Title: Protein changes in Vero E6 monkey kidney cells 24 hours after SARS-CoV-2 infection (1 to 208 of 417)

Vero E6 African green monkey kidney cells, which support strong SARS-CoV-2 replication and cannot make type I interferon, were infected with SARS-CoV-2 for 24 hours after a brief vehicle pretreatment. They were compared with mock-infected cells.

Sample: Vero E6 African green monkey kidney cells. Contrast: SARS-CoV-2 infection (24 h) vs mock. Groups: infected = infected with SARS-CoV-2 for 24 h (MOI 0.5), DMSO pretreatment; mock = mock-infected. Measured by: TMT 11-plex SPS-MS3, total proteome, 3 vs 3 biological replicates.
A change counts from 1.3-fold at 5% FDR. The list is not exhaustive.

Of 6137 proteins tested, 42 were higher and 375 lower in “infected” than in “mock”.

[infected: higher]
gene_name	name	matched_species	fold_change	same_direction_in
N	Nucleoprotein	Severe acute respiratory syndrome coronavirus 2	73x	3/3
M	Membrane protein	Severe acute respiratory syndrome coronavirus 2	60x	3/3
3a	ORF3a protein	Severe acute respiratory syndrome coronavirus 2	52x	3/3
S	Spike glycoprotein	Severe acute respiratory syndrome coronavirus 2	48x	3/3
9b	ORF9b protein	Severe acute respiratory syndrome coronavirus 2	37x	3/3
8	ORF8 protein	Severe acute respiratory syndrome coronavirus 2	25x	3/3
rep	Replicase polyprotein 1ab	Severe acute respiratory syndrome coronavirus 2	24x	3/3
7a	ORF7a protein	Severe acute respiratory syndrome coronavirus 2	16x	3/3
6	ORF6 protein	Severe acute respiratory syndrome coronavirus 2	11x	3/3
SOD2	Superoxide dismutase	Chlorocebus sabaeus	2.3x	3/3
TNFAIP2	TNF alpha induced protein 2	Chlorocebus sabaeus	2.2x	3/3
MRPS6	Mitochondrial ribosomal protein S6	Chlorocebus sabaeus	2x	3/3
TSC22D4	TSC22 domain family member 4	Chlorocebus sabaeus	2x	3/3
A0A0D9RKY6	GLOBIN domain-containing protein	Chlorocebus sabaeus	1.9x	3/3
CCDC138	Coiled-coil domain containing 138	Chlorocebus sabaeus	1.8x	3/3
SNX32	Sorting nexin	Chlorocebus sabaeus	1.6x	3/3
IGF2	Insulin like growth factor 2	Chlorocebus sabaeus	1.5x	3/3
NFKB2	Nuclear factor kappa B subunit 2	Chlorocebus sabaeus	1.5x	3/3
PGM2	Phosphoglucomutase 2	Chlorocebus sabaeus	1.5x	3/3
SLC7A11	Solute carrier family 7 member 11	Chlorocebus sabaeus	1.5x	3/3
A0A0D9RIS5	Glutathione peroxidase 4	Chlorocebus sabaeus	1.5x	3/3
TNFAIP3	TNF alpha induced protein 3	Chlorocebus sabaeus	1.4x	3/3
PPP2R2C	Serine/threonine-protein phosphatase 2A 55 kDa regulatory subunit B	Chlorocebus sabaeus	1.4x	3/3
GYG1	Glycogenin 1	Chlorocebus sabaeus	1.4x	3/3
RELCH	RAB11 binding and LisH domain, coiled-coil and HEAT repeat containing	Chlorocebus sabaeus	1.4x	3/3
NCK2	Cytoplasmic protein	Chlorocebus sabaeus	1.4x	3/3
REL	REL proto-oncogene, NF-kB subunit	Chlorocebus sabaeus	1.4x	3/3
TRIM47	Tripartite motif containing 47	Chlorocebus sabaeus	1.4x	3/3
SLC39A14	Solute carrier family 39 member 14	Chlorocebus sabaeus	1.4x	3/3
MYADM	Myeloid associated differentiation marker	Chlorocebus sabaeus	1.4x	3/3
A0A0D9RN27	Aldo_ket_red domain-containing protein	Chlorocebus sabaeus	1.3x	3/3
TIGD6	####Tigger transposable element derived 6	Chlorocebus sabaeus	1.3x	3/3
SQSTM1	Sequestosome 1	Chlorocebus sabaeus	1.3x	3/3
CDKN1B	Cyclin dependent kinase inhibitor 1B	Chlorocebus sabaeus	1.3x	3/3
GOLT1B	Golgi transport 1B	Chlorocebus sabaeus	1.3x	3/3
METAP2	Methionine aminopeptidase 2	Chlorocebus sabaeus	1.3x	3/3
FLRT3	Fibronectin leucine rich transmembrane protein 3	Chlorocebus sabaeus	1.3x	3/3
RBM15B	RNA binding motif protein 15B	Chlorocebus sabaeus	1.3x	3/3
PDLIM4	PDZ and LIM domain 4	Chlorocebus sabaeus	1.3x	3/3
ZNF330	Zinc finger protein 330	Chlorocebus sabaeus	1.3x	3/3
A0A0D9SD81	Heat shock protein family A (Hsp70) member 1B	Chlorocebus sabaeus	1.3x	3/3
DTWD1	DTW domain containing 1	Chlorocebus sabaeus	1.3x	3/3

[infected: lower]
gene	name	fold_change	same_direction_in
SPP1	Secreted phosphoprotein 1	3.9x	3/3
SDC1	Syndecan	3.4x	3/3
EPHA7	EPH receptor A7	3.3x	3/3
CST3	Cystatin C	3.2x	3/3
IGFBP6	Insulin like growth factor binding protein 6	3.1x	3/3
EFEMP1	EGF containing fibulin extracellular matrix protein 1	3x	3/3
LGALS3BP	Galectin 3 binding protein	3x	3/3
GPNMB	Glycoprotein nmb	2.9x	3/3
A0A0D9SB46	Coiled-coil-helix-coiled-coil-helix domain containing 2	2.9x	3/3
LRRC17	Leucine rich repeat containing 17	2.9x	3/3
SERPINE2	Serpin family E member 2	2.9x	3/3
LOXL1	Lysyl oxidase like 1	2.7x	3/3
MYO19	Myosin XIX	2.6x	3/3
TGIF1	TGFB induced factor homeobox 1	2.5x	3/3
AXL	AXL receptor tyrosine kinase	2.5x	3/3
NEU1	Neuraminidase 1	2.5x	3/3
CLU	Clusterin	2.3x	3/3
CTSD	Cathepsin D	2.3x	3/3
FN1	Fibronectin 1	2.3x	3/3
CLIP4	CAP-Gly domain containing linker protein family member 4	2.3x	3/3
APLP2	Amyloid beta precursor like protein 2	2.3x	3/3
CACHD1	Cache domain containing 1	2.3x	3/3
A0A0D9SBZ2	Mitochondrial import inner membrane translocase subunit TIM17	2.2x	3/3
NEO1	Neogenin 1	2.2x	3/3
ELF3	E74 like ETS transcription factor 3	2.2x	3/3
PCLAF	PCNA-associated factor	2.2x	3/3
APPBP2	Amyloid beta precursor protein binding protein 2	2.2x	3/3
CYBA	Cytochrome b-245 alpha chain	2.2x	3/3
MORC4	MORC family CW-type zinc finger 4	2.1x	3/3
CDKN1A	Cyclin dependent kinase inhibitor 1A	2.1x	3/3
HELLS	Helicase, lymphoid specific	2.1x	3/3
BHLHE40	Basic helix-loop-helix family member e40	2.1x	3/3
TPP1	Tripeptidyl peptidase 1	2.1x	3/3
FBN1	Fibrillin 1	2.1x	3/3
GAS1	Growth arrest specific 1	2.1x	3/3
LAMA4	Laminin subunit alpha 4	2.1x	3/3
HABP2	Hyaluronan binding protein 2	2.1x	3/3
COL6A2	Collagen type VI alpha 2 chain	2.1x	3/3
PPT2	Palmitoyl-protein thioesterase 2	2.1x	3/3
DHCR24	24-dehydrocholesterol reductase	2x	3/3
HYAL1	Hyaluronidase	2x	3/3
PPT1	Palmitoyl-protein thioesterase 1	2x	3/3
SCD	Stearoyl-CoA desaturase	2x	3/3
SERF1A	4F5 domain-containing protein	2x	3/3
PAIP2B	Poly(A) binding protein interacting protein 2B	2x	3/3
APP	Amyloid beta precursor protein	2x	3/3
OSBPL2	Oxysterol-binding protein	2x	3/3
RELN	Reelin	2x	3/3
LGMN	Legumain	2x	3/3
IGFBP7	Insulin like growth factor binding protein 7	2x	3/3
SQLE	Squalene epoxidase	2x	3/3
CUEDC2	CUE domain containing 2	2x	3/3
UBL5	Ubiquitin like 5	2x	3/3
EXT2	Exostosin glycosyltransferase 2	2x	3/3
RTF2	Replication termination factor 2	1.9x	3/3
FDFT1	Farnesyl-diphosphate farnesyltransferase 1	1.9x	3/3
PTPRS	Protein tyrosine phosphatase receptor type S	1.9x	3/3
PENK	Proenkephalin	1.9x	3/3
MET	MET proto-oncogene, receptor tyrosine kinase	1.9x	3/3
SPINT2	Serine peptidase inhibitor, Kunitz type 2	1.9x	3/3
NPC2	NPC intracellular cholesterol transporter 2	1.9x	3/3
A0A0D9RAU8	4F5 domain-containing protein	1.9x	3/3
TXNIP	Thioredoxin interacting protein	1.9x	3/3
MSRB2	Peptide-methionine (R)-S-oxide reductase	1.9x	3/3
LTBP3	Latent transforming growth factor beta binding protein 3	1.9x	3/3
PLBD2	Phospholipase B-like	1.9x	3/3
ITGB2	Integrin beta	1.9x	3/3
TRPS1	Transcriptional repressor GATA binding 1	1.9x	3/3
CTSA	Carboxypeptidase	1.9x	3/3
EID2	EP300 interacting inhibitor of differentiation 2	1.9x	3/3
FGFR1	Fibroblast growth factor receptor	1.9x	3/3
DCDC2	Doublecortin domain containing 2	1.8x	3/3
FTL	Ferritin	1.8x	3/3
CRIM1	Cysteine rich transmembrane BMP regulator 1	1.8x	3/3
IGFBP3	Insulin like growth factor binding protein 3	1.8x	3/3
TPBG	Trophoblast glycoprotein	1.8x	3/3
NUSAP1	Nucleolar and spindle associated protein 1	1.8x	3/3
PTPRF	Protein tyrosine phosphatase receptor type F	1.8x	3/3
LAMC1	Laminin subunit gamma 1	1.8x	3/3
ZNF503	Zinc finger protein 503	1.8x	3/3
TRIM44	Tripartite motif containing 44	1.8x	3/3
MIS18A	MIS18 kinetochore protein A	1.8x	3/3
FAM32A	Family with sequence similarity 32 member A	1.8x	3/3
IL6ST	Interleukin 6 signal transducer	1.8x	3/3
AGRN	Agrin	1.8x	3/3
PLXDC2	Plexin domain containing 2	1.8x	3/3
HSPG2	Heparan sulfate proteoglycan 2	1.8x	3/3
MLF2	Myeloid leukemia factor 2	1.8x	3/3
STARD4	StAR related lipid transfer domain containing 4	1.8x	3/3
A0A0D9R135	HIT-type domain-containing protein	1.8x	3/3
SPARC	Secreted protein acidic and cysteine rich	1.8x	3/3
RRP36	Ribosomal RNA processing 36	1.8x	3/3
PCBD1	Pterin-4 alpha-carbinolamine dehydratase 1	1.8x	3/3
FBXO38	F-box protein 38	1.7x	3/3
SEL1L3	SEL1L family member 3	1.7x	3/3
HNF1B	HNF1 homeobox B	1.7x	3/3
ZFAND6	Zinc finger AN1-type containing 6	1.7x	3/3
SULF2	Extracellular sulfatase	1.7x	3/3
MORF4L2	Mortality factor 4 like 2	1.7x	3/3
CDK4	Cyclin dependent kinase 4	1.7x	3/3
ECT2	Epithelial cell transforming 2	1.7x	3/3
NR2F2	Nuclear receptor subfamily 2 group F member 2	1.7x	3/3
TSPYL1	TSPY like 1	1.7x	3/3
PLK1	Serine/threonine-protein kinase PLK	1.7x	3/3
SDC4	Syndecan	1.7x	3/3
BMP1	Metalloendopeptidase	1.7x	3/3
TGOLN2	Trans-golgi network protein 2	1.7x	3/3
LTBP1	Latent transforming growth factor beta binding protein 1	1.7x	3/3
LDLR	Low density lipoprotein receptor	1.7x	3/3
FSTL1	Follistatin like 1	1.7x	3/3
COL11A1	Collagen type XI alpha 1 chain	1.7x	3/3
PDK2	Protein-serine/threonine kinase	1.7x	3/3
A0A0D9R541	LAM_G_DOMAIN domain-containing protein	1.7x	3/3
TMEM98	Transmembrane protein 98	1.7x	3/3
UHRF1	Ubiquitin like with PHD and ring finger domains 1	1.7x	3/3
ZFAND5	Zinc finger AN1-type containing 5	1.7x	3/3
MADD	MAP kinase activating death domain	1.7x	3/3
DAB2	DAB adaptor protein 2	1.7x	3/3
EFNA5	Ephrin A5	1.7x	3/3
GGA2	Golgi associated, gamma adaptin ear containing, ARF binding protein 2	1.7x	3/3
PPM1D	Protein phosphatase, Mg2+/Mn2+ dependent 1D	1.7x	3/3
RTL8C	Retrotransposon Gag like 8C	1.7x	3/3
DNAJC12	DnaJ heat shock protein family (Hsp40) member C12	1.7x	3/3
CEBPB	CCAAT/enhancer-binding protein	1.7x	3/3
TFB2M	rRNA adenine N(6)-methyltransferase	1.7x	3/3
NR2F1	Nuclear receptor subfamily 2 group F member 1	1.7x	3/3
GLB1	Beta-galactosidase	1.7x	3/3
SMPD3	Sphingomyelin phosphodiesterase 3	1.7x	3/3
USP22	Ubiquitin carboxyl-terminal hydrolase	1.7x	3/3
A0A0D9RNN8	Uncharacterized protein	1.6x	3/3
A0A0D9QYF6	Metallothionein	1.6x	3/3
CA12	Carbonic anhydrase 12	1.6x	3/3
FRZB	Frizzled related protein	1.6x	3/3
MAP3K1	Mitogen-activated protein kinase kinase kinase 1	1.6x	3/3
SYF2	SYF2 pre-mRNA splicing factor	1.6x	3/3
RNF181	Ring finger protein 181	1.6x	3/3
A0A0D9SB30	UBIQUITIN_CONJUGAT_2 domain-containing protein	1.6x	3/3
METTL9	Methyltransferase like 9	1.6x	3/3
CDCA7L	Cell division cycle associated 7 like	1.6x	3/3
HMG20B	High mobility group 20B	1.6x	3/3
PCMTD1	Protein-L-isoaspartate (D-aspartate) O-methyltransferase domain containing 1	1.6x	3/3
GRB7	Growth factor receptor bound protein 7	1.6x	3/3
A0A0D9QUL9	SH3KBP1 binding protein 1	1.6x	3/3
TENT2	Terminal nucleotidyltransferase 2	1.6x	3/3
MLLT11	MLLT11 transcription factor 7 cofactor	1.6x	3/3
CYP51A1	Cytochrome P450 family 51 subfamily A member 1	1.6x	3/3
GBA	Glucosylceramidase	1.6x	3/3
TUT1	PAP-associated domain-containing protein	1.6x	3/3
C12orf75	Chromosome 12 open reading frame 75	1.6x	3/3
KIF20B	Kinesin family member 20B	1.6x	3/3
A0A0D9REC3	Ig-like domain-containing protein	1.6x	3/3
P3H4	Prolyl 3-hydroxylase family member 4 (non-enzymatic)	1.6x	3/3
SPATS2L	Spermatogenesis associated serine rich 2 like	1.6x	3/3
CREG1	Cellular repressor of E1A stimulated genes 1	1.6x	3/3
NCBP1	Nuclear cap binding protein subunit 1	1.6x	3/3
NPNT	Nephronectin	1.6x	3/3
ESCO2	Establishment of sister chromatid cohesion N-acetyltransferase 2	1.6x	3/3
SDC2	Syndecan	1.6x	3/3
OS9	OS9 endoplasmic reticulum lectin	1.6x	3/3
AURKA	Aurora kinase A	1.6x	3/3
MTFR2	Mitochondrial fission regulator 2	1.6x	3/3
MICU2	Mitochondrial calcium uptake 2	1.6x	3/3
CENPM	Centromere protein M	1.6x	3/3
RADX	RPA1 related single stranded DNA binding protein, X-linked	1.6x	3/3
ADGRG1	Adhesion G protein-coupled receptor G1	1.6x	3/3
TIMM8B	Translocase of inner mitochondrial membrane 8 homolog B	1.6x	3/3

The viral proteins show the largest rises, and because they are essentially not detected in mock cells, their fold values mostly reflect the background level. Among host proteins, NF-κB pathway members and targets rise (NFKB2, REL, TNFAIP2, TNFAIP3, SOD2). Many secreted, extracellular matrix and lysosomal proteins fall, including SPP1, cystatin C, fibronectin, clusterin and cathepsin D, consistent with infection disrupting the host secretory pathway.